# Cerebrospinal fluid proteins in normotensive pregnant versus non-pregnant women

Cerebrospinal fluid was taken at spinal anaesthesia just before caesarean section in women with uncomplicated, normotensive pregnancies, and compared with CSF taken the same way from non-pregnant women having elective surgery. Most CSF protein comes from blood plasma, so changes in circulating proteins during pregnancy can show up in CSF.

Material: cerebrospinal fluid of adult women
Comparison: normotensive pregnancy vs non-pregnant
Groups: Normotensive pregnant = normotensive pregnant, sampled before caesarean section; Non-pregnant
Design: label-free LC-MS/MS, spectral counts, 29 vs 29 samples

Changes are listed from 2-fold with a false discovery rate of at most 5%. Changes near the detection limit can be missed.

Of 706 proteins compared, 5 were higher and 3 lower in “Normotensive pregnant” than in “Non-pregnant”.

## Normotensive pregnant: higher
Sex hormone-binding globulin (SHBG)  13-fold
Pregnancy zone protein (PZP)  5.8-fold
Thyroxine-binding globulin (SERPINA7)  2.9-fold

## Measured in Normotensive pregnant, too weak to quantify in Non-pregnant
Chorionic somatomammotropin hormone 1 (CSH1/CSH2)  29/29 replicates
Pregnancy-specific beta-1-glycoprotein 1 (PSG1)  26/29 replicates

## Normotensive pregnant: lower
Complement factor D (CFD)  4.1-fold
Procollagen C-endopeptidase enhancer 1 (PCOLCE)  3.9-fold
Histidine-rich glycoprotein (HRG)  3.2-fold

Several of the proteins higher in pregnancy are liver-made plasma proteins known to rise under the high oestrogen levels of pregnancy: sex hormone-binding globulin, pregnancy zone protein and thyroxine-binding globulin. Chorionic somatomammotropin (placental lactogen) and pregnancy-specific beta-1-glycoprotein 1 are placental products and were detected only in pregnant women, presumably reaching CSF from the maternal circulation.